Bos taurus SNX17 (Sorting nexin-17)

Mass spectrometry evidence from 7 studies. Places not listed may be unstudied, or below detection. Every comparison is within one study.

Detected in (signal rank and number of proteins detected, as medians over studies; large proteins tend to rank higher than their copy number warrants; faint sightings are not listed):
- kidney | rank 810 of 5200 (1 study)
- endometrial epithelial cells | rank 750 of 1700 (1 study)
- granulosa cells | rank 1700 of 4100 (1 study)
- MDBK cells | rank 1900 of 3100 (1 study)
- myoblasts | rank 2500 of 4800 (1 study)
- MDBK cells (Bos taurus with Caprine alphaherpesvirus 1) | rank 2000 of 3100 (1 study)
- anterior pituitary | rank 2500 of 3800 (1 study)
- arcuate nucleus | rank 3000 of 4300 (1 study)